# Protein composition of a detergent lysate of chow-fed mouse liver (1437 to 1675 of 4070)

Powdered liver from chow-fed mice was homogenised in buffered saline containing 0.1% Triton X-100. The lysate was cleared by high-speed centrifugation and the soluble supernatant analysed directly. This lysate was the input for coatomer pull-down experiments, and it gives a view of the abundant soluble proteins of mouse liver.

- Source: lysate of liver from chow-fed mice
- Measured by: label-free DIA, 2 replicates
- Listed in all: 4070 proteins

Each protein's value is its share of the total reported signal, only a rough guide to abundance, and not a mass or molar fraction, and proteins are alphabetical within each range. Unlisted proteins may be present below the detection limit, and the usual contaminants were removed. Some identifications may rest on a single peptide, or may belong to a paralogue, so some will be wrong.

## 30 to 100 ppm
Acad9 (Complex I assembly factor ACAD9, mitochondrial) [Q8JZN5]; Acsf3 (Malonate--CoA ligase ACSF3, mitochondrial) [Q3URE1]; Acyp1 (Acylphosphatase-1) [P56376]; Agt (Angiotensinogen) [P11859]; Aip (AH receptor-interacting protein) [O08915]; Akr1e2 (1,5-anhydro-D-fructose reductase) [Q9DCT1]; Amy2; Arhgap1 (Rho GTPase-activating protein 1) [Q5FWK3]; Arsa (Arylsulfatase A) [P50428]; Aspscr1 (Tether containing UBX domain for GLUT4) [Q8VBT9]; Atl3 (Atlastin-3) [Q91YH5].
Atp11c (Phospholipid-transporting ATPase 11C) [Q9QZW0]; Atp2a2 (Sarcoplasmic/endoplasmic reticulum calcium ATPase 2) [O55143]; Atp6v1e1 (V-type proton ATPase subunit E 1) [P50518]; Bag3 (BAG family molecular chaperone regulator 3) [Q9JLV1]; Bpgm (Bisphosphoglycerate mutase) [P15327]; Bsg (Basigin) [P18572]; Cab39 (Calcium-binding protein 39) [Q06138]; Cacybp (Calcyclin-binding protein) [Q9CXW3]; Capn2 (Calpain-2 catalytic subunit) [O08529]; Casp3 (Caspase-3) [P70677]; Casp6 (Caspase-6) [O08738].
Cdc37 (Hsp90 co-chaperone Cdc37) [Q61081]; Ceacam1 (Cell adhesion molecule CEACAM1) [P31809]; Cela2a (Chymotrypsin-like elastase family member 2A) [P05208]; Celf1 (CUGBP Elav-like family member 1) [P28659]; Cfh (Complement factor H) [P06909]; Chac2 (Putative glutathione-specific gamma-glutamylcyclotransferase 2) [Q9CQG1]; Clca3a1 (Calcium-activated chloride channel regulator 3A-1) [Q9QX15]; Cmah (Cytidine monophosphate-N-acetylneuraminic acid hydroxylase) [Q61419]; Coa7 (Cytochrome c oxidase assembly factor 7) [Q921H9]; Colec10 (Collectin-10) [Q8CF98]; Cops3 (COP9 signalosome complex subunit 3) [O88543].
Cops8 (COP9 signalosome complex subunit 8) [Q8VBV7]; Coq6 (Ubiquinone biosynthesis monooxygenase COQ6, mitochondrial) [Q8R1S0]; Cpne1 (Copine-1) [Q8C166]; Crkl (Crk-like protein) [P47941]; Csnk2a1 (Casein kinase II subunit alpha) [Q60737]; Cyfip1 (Cytoplasmic FMR1-interacting protein 1) [Q7TMB8]; Cyp2c55 (Cytochrome P450 2C55) [Q9D816]; Cyp4f15; Cyp8b1 (7-alpha-hydroxycholest-4-en-3-one 12-alpha-hydroxylase) [O88962]; Czib (CXXC motif containing zinc binding protein) [Q8BHG2]; Dbnl (Drebrin-like protein) [Q62418].
Dcps (m7GpppX diphosphatase) [Q9DAR7]; Ddi1 (Protein DDI1 homolog 1) [Q9DAF3]; Dhtkd1 (2-oxoadipate dehydrogenase complex component E1) [A2ATU0]; Dusp3 (Dual specificity protein phosphatase 3) [Q9D7X3]; Eef1e1 (Eukaryotic translation elongation factor 1 epsilon-1) [Q9D1M4]; Eif2b2 (Translation initiation factor eIF2B subunit beta) [Q99LD9]; Eif2s3x (Eukaryotic translation initiation factor 2 subunit 3, X-linked) [Q9Z0N1]; Eif3h (Eukaryotic translation initiation factor 3 subunit H) [Q91WK2]; Eif3m (Eukaryotic translation initiation factor 3 subunit M) [Q99JX4]; Etf1 (Eukaryotic peptide chain release factor subunit 1) [Q8BWY3]; Etfrf1 (Electron transfer flavoprotein regulatory factor 1) [Q91V16].
Etnk2 (Ethanolamine kinase 2) [A7MCT6]; Fads2 (Acyl-CoA 6-desaturase) [Q9Z0R9]; FAM120A (Constitutive coactivator of PPAR-gamma-like protein 1) [Q6A0A9]; Fars2 (Phenylalanine--tRNA ligase, mitochondrial) [Q99M01]; Fkbp3 (Peptidyl-prolyl cis-trans isomerase FKBP3) [Q62446]; Fxyd1 (Phospholemman) [Q9Z239]; Gapd; Gatd1 (Glutamine amidotransferase-like class 1 domain-containing protein 1) [Q8BFQ8]; Gcn1 (Stalled ribosome sensor GCN1) [E9PVA8]; Glb1 (Beta-galactosidase) [P23780]; Gmfb (Glia maturation factor beta) [Q9CQI3].
Gpld1 (Phosphatidylinositol-glycan-specific phospholipase D) [O70362]; Gpx3 (Glutathione peroxidase 3) [P46412]; Gsn (Gelsolin) [P13020]; Gstm5 (Glutathione S-transferase Mu 5) [P48774]; Hbat1; Hnrnpll (Heterogeneous nuclear ribonucleoprotein L-like) [Q921F4]; Hnrnpm (Heterogeneous nuclear ribonucleoprotein M) [Q9D0E1]; Hsd3b3 (3 beta-hydroxysteroid dehydrogenase/Delta 5-->4-isomerase type 3) [P26150]; Hspb1 (Heat shock protein beta-1) [P14602]; Hspb8 (Heat shock protein beta-8) [Q9JK92]; Ifi30 (Gamma-interferon-inducible lysosomal thiol reductase) [Q9ESY9].
Immt (MICOS complex subunit Mic60) [Q8CAQ8]; Iqcf3 (IQ domain-containing protein F3) [Q9D498]; Itgal (Integrin alpha-L) [P24063]; Itih4 (Inter alpha-trypsin inhibitor, heavy chain 4) [A6X935]; Larp4 (La-related protein 4) [Q8BWW4]; Lrpap1 (Alpha-2-macroglobulin receptor-associated protein) [P55302]; Lrrc40 (Leucine-rich repeat-containing protein 40) [Q9CRC8]; Lsm3 (U6 snRNA-associated Sm-like protein LSm3) [P62311]; Lsm4 (U6 snRNA-associated Sm-like protein LSm4) [Q9QXA5]; Lss (Lanosterol synthase) [Q8BLN5]; Lyrm4 (LYR motif-containing protein 4) [Q8K215].
Maoa (Amine oxidase [flavin-containing] A) [Q64133]; Mapk1 (Mitogen-activated protein kinase 1) [P63085]; Mia3 (Transport and Golgi organization protein 1 homolog) [Q8BI84]; Mmab (Corrinoid adenosyltransferase MMAB) [Q9D273]; Mocos (Molybdenum cofactor sulfurase) [Q14CH1]; Mocs3 (Adenylyltransferase and sulfurtransferase MOCS3) [A2BDX3]; Mogs (Mannosyl-oligosaccharide glucosidase) [Q80UM7]; Mpc1 (Mitochondrial pyruvate carrier 1) [P63030]; Mrpl19 (Large ribosomal subunit protein bL19m) [Q9D338]; Mrps16 (Small ribosomal subunit protein bS16m) [Q9CPX7]; Mrps21 (Small ribosomal subunit protein bS21m) [P58059].
Mrps26 (Small ribosomal subunit protein mS26) [Q80ZS3]; Mrps27 (Small ribosomal subunit protein mS27) [Q8BK72]; Mrps36; Mug2 (Murinoglobulin-2) [P28666]; Mvd (Diphosphomevalonate decarboxylase) [Q99JF5]; Mvk (Mevalonate kinase) [Q9R008]; Mycbp (c-Myc-binding protein) [Q9EQS3]; Nat8f2 (N-acetyltransferase family 8 member 2) [Q8CHQ9]; Ndufa5 (NADH dehydrogenase [ubiquinone] 1 alpha subcomplex subunit 5) [Q9CPP6]; Ndufb7 (NADH dehydrogenase [ubiquinone] 1 beta subcomplex subunit 7) [Q9CR61]; Ndufb8 (NADH dehydrogenase [ubiquinone] 1 beta subcomplex subunit 8, mitochondrial) [Q9D6J5].
Ndufb9 (NADH dehydrogenase [ubiquinone] 1 beta subcomplex subunit 9) [Q9CQJ8]; Ndufs4 (NADH dehydrogenase [ubiquinone] iron-sulfur protein 4, mitochondrial) [Q9CXZ1]; Ndufs5 (NADH dehydrogenase [ubiquinone] iron-sulfur protein 5) [Q99LY9]; Nhlrc3 (NHL repeat-containing protein 3) [Q8CCH2]; Nipsnap2 (Protein NipSnap homolog 2) [O55126]; Nln (Neurolysin, mitochondrial) [Q91YP2]; Npepps (Puromycin-sensitive aminopeptidase) [Q11011]; Nrap (Nebulin-related-anchoring protein) [Q80XB4]; Nubp2 (Cytosolic Fe-S cluster assembly factor NUBP2) [Q9R061]; Pafah1b3 (Platelet-activating factor acetylhydrolase IB subunit alpha1) [Q61205]; Pex5 (Peroxisomal targeting signal 1 receptor) [O09012].
Pfdn5 (Prefoldin subunit 5) [Q9WU28]; Pfdn6 (Prefoldin subunit 6) [Q03958]; Pgghg (Protein-glucosylgalactosylhydroxylysine glucosidase) [Q8BP56]; Pgm2 (Phosphopentomutase) [Q7TSV4]; Phpt1 (14 kDa phosphohistidine phosphatase) [Q9DAK9]; Picalm (Phosphatidylinositol-binding clathrin assembly protein) [Q7M6Y3]; Plbd1 (Phospholipase B-like 1) [Q8VCI0]; Pls1 (Plastin-1) [Q3V0K9]; Pmvk (Phosphomevalonate kinase) [Q9D1G2]; Pnpt1 (Polyribonucleotide nucleotidyltransferase 1, mitochondrial) [Q8K1R3]; Ppp2r2a (Serine/threonine-protein phosphatase 2A 55 kDa regulatory subunit B alpha isoform) [Q6P1F6].
Prkar1a (cAMP-dependent protein kinase type I-alpha regulatory subunit) [Q9DBC7]; Prxl2b (Prostamide/prostaglandin F synthase) [Q9DB60]; Ptpn6 (Tyrosine-protein phosphatase non-receptor type 6) [P29351]; Rab5b (Ras-related protein Rab-5B) [P61021]; Rab5c (Ras-related protein Rab-5C) [P35278]; Rabggtb (Geranylgeranyl transferase type-2 subunit beta) [P53612]; Rbp1 (Retinol-binding protein 1) [Q00915]; Rbx1 (E3 ubiquitin-protein ligase RBX1) [P62878]; Rdh16 (Retinol dehydrogenase 16) [O54909]; Rer1 (Protein RER1) [Q9CQU3]; Rexo2 (Oligoribonuclease, mitochondrial) [Q9D8S4].
Rnf14 (E3 ubiquitin-protein ligase RNF14) [Q9JI90]; Rpn2 (Dolichyl-diphosphooligosaccharide--protein glycosyltransferase subunit 2) [Q9DBG6]; S100a6 (Protein S100-A6) [P14069]; Sacm1l (Phosphatidylinositol-3-phosphatase SAC1) [Q9EP69]; Sar1a (Small COPII coat GTPase SAR1A) [P36536]; Scd1 (Acyl-CoA desaturase 1) [P13516]; Scfd1 (Sec1 family domain-containing protein 1) [Q8BRF7]; Sec11a (Signal peptidase complex catalytic subunit SEC11A) [Q9R0P6]; Sec23b (Protein transport protein Sec23B) [Q9D662]; Serpina1e (Alpha-1-antitrypsin 1-5) [Q00898]; Sgk2 (Serine/threonine-protein kinase Sgk2) [Q9QZS5].
Sgta (Small glutamine-rich tetratricopeptide repeat-containing protein alpha) [Q8BJU0]; Slc25a15 (Mitochondrial ornithine transporter 1) [Q9WVD5]; Slc4a1 (Band 3 anion transport protein) [P04919]; Smap2 (Stromal membrane-associated protein 2) [Q7TN29]; Snrpe (Small nuclear ribonucleoprotein E) [P62305]; Snx6 (Sorting nexin-6) [Q6P8X1]; Sphk2 (Sphingosine kinase 2) [Q9JIA7]; Sptan1 (Spectrin alpha chain, non-erythrocytic 1) [P16546]; Srp14 (Signal recognition particle 14 kDa protein) [P16254]; Srp72; Srsf2 (Serine/arginine-rich splicing factor 2) [Q62093].
Stat3 (Signal transducer and activator of transcription 3) [P42227]; Sts (Steryl-sulfatase) [P50427]; Tagln (Transgelin) [P37804]; Tardbp (TAR DNA-binding protein 43) [Q921F2]; Tm7sf2 (Delta(14)-sterol reductase TM7SF2) [Q71KT5]; Tmed4 (Transmembrane emp24 domain-containing protein 4) [Q8R1V4]; Tollip (Toll-interacting protein) [Q9QZ06]; Tsn (Translin) [Q62348]; Tstd1; Uba3 (NEDD8-activating enzyme E1 catalytic subunit) [Q8C878]; Ubfd1 (Ubiquitin domain-containing protein UBFD1) [Q78JW9].
Ubqln2 (Ubiquilin-2) [Q9QZM0]; Ugt2b35; Usp10 (Ubiquitin carboxyl-terminal hydrolase 10) [P52479]; Usp9x (Ubiquitin carboxyl-terminal hydrolase 9X) [P70398]; Wbp2 (WW domain-binding protein 2) [P97765]; Yars2 (Tyrosine--tRNA ligase, mitochondrial) [Q8BYL4].

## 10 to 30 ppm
2210010C04Rik; Acbd5 (Acyl-CoA-binding domain-containing protein 5) [Q5XG73]; Adprs (ADP-ribosylhydrolase ARH3) [Q8CG72]; Ankib1 (Ankyrin repeat and IBR domain-containing protein 1) [Q6ZPS6]; Ap1s1 (AP-1 complex subunit sigma-1A) [P61967]; Armc1 (Armadillo repeat-containing protein 1) [Q9D7A8]; Atp6v1f (V-type proton ATPase subunit F) [Q9D1K2]; Bche (Cholinesterase) [Q03311]; C4b (Complement C4-B) [P01029]; Cad (Multifunctional protein CAD) [B2RQC6]; Cfi (Complement factor I) [Q61129]; Clint1 (Clathrin interactor 1) [Q99KN9]; Cnot1 (CCR4-NOT transcription complex subunit 1) [Q6ZQ08]; Cops7a (COP9 signalosome complex subunit 7a) [Q9CZ04]; Dcaf11 (DDB1- and CUL4-associated factor 11) [Q91VU6]; Dcaf8 (DDB1- and CUL4-associated factor 8) [Q8N7N5]; Ddx6 (Probable ATP-dependent RNA helicase DDX6) [P54823]; Eea1 (Early endosome antigen 1) [Q8BL66]; Fkbp8 (Peptidyl-prolyl cis-trans isomerase FKBP8) [O35465]; Gba; Gfm2 (Ribosome-releasing factor 2, mitochondrial) [Q8R2Q4]; H2-Q10 (H-2 class I histocompatibility antigen, Q10 alpha chain) [P01898]; Hsd3b7 (3 beta-hydroxysteroid dehydrogenase type 7) [Q9EQC1]; Isca2 (Iron-sulfur cluster assembly 2 homolog, mitochondrial) [Q9DCB8]; Kng2; Lancl1 (Glutathione S-transferase LANCL1) [O89112]; Mia2 (Melanoma inhibitory activity protein 2) [Q91ZV0]; Mipep (Mitochondrial intermediate peptidase) [A6H611]; Mrpl16 (Large ribosomal subunit protein uL16m) [Q99N93].
Mrps24 (Small ribosomal subunit protein uS3m) [Q9CQV5]; Nags (N-acetylglutamate synthase, mitochondrial) [Q8R4H7]; Napa (Alpha-soluble NSF attachment protein) [Q9DB05]; Nck1 (SH2/SH3 adapter protein Nck1) [Q99M51]; Nsd1 (Histone-lysine N-methyltransferase, H3 lysine-36 specific) [O88491]; Osbp (Oxysterol-binding protein 1) [Q3B7Z2]; Pef1 (Peflin) [Q8BFY6]; Pfkfb1 (6-phosphofructo-2-kinase/fructose-2,6-bisphosphatase 1) [P70266]; Pgpep1 (Pyroglutamyl-peptidase 1) [Q9ESW8]; Pigr (Polymeric immunoglobulin receptor) [O70570]; Pld3 (5'-3' exonuclease PLD3) [O35405]; Prpsap2 (Phosphoribosyl pyrophosphate synthase-associated protein 2) [Q8R574]; Psmb9; Rbpms2 (RNA-binding protein with multiple splicing 2) [Q8VC52]; Rps27l (Small ribosomal subunit protein eS27-like) [Q6ZWY3]; Scarb1 (Scavenger receptor class B member 1) [Q61009]; Slc22a18; Snrpd3 (Small nuclear ribonucleoprotein Sm D3) [P62320]; Sntb1 (Beta-1-syntrophin) [Q99L88]; Snx12 (Sorting nexin-12) [O70493]; Stt3a (Dolichyl-diphosphooligosaccharide--protein glycosyltransferase subunit STT3A) [P46978]; Sub1 (Activated RNA polymerase II transcriptional coactivator p15) [P11031]; Tpm4 (Tropomyosin alpha-4 chain) [Q6IRU2]; Ttn (Titin) [A2ASS6]; Tubb6 (Tubulin beta-6 chain) [Q922F4]; Xpnpep3 (Xaa-Pro aminopeptidase 3) [B7ZMP1]; Ythdf3 (YTH domain-containing family protein 3) [Q8BYK6]; Zbtb8os (Protein archease) [Q505B7].